WDR18 (WD repeat-containing protein 18) in Bos taurus

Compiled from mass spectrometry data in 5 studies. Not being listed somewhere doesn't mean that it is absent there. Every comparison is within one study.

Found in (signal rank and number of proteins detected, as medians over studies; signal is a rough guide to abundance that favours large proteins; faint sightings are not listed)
* myoblasts	#1200 of 4800 (1 study)
* blastocyst	#1300 of 2200 (2 studies, 1200 to 1400)
* anterior pituitary	#2600 of 3800 (1 study)
* testis	#2900 of 4400 (1 study)